## Trypanosoma cruzi C4B63_19g723c (Protein G4)

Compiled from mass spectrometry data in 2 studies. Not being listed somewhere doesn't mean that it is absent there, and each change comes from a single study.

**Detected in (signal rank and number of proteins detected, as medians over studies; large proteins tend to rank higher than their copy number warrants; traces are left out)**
- cultured cells (Trypanosoma cruzi with Rattus norvegicus); rank 380 of 3100 (1 study)
- cultured cells; rank 780 of 3200 (1 study)
- trypomastigotes; rank 1500 of 2300 (1 study)

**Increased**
- metacyclic trypomastigotes vs epimastigotes [Trypanosoma cruzi Sylvio X10 metacyclic trypomastigotes purified from culture vs Trypanosoma cruzi Sylvio X10 epimastigotes from axenic culture]: 1.5-fold (n=4)
- amastigotes vs epimastigotes [Trypanosoma cruzi Sylvio X10 amastigotes purified from infected H9-C2 cardiomyocyte cultures vs Trypanosoma cruzi Sylvio X10 epimastigotes from axenic culture]: 2-fold (n=4)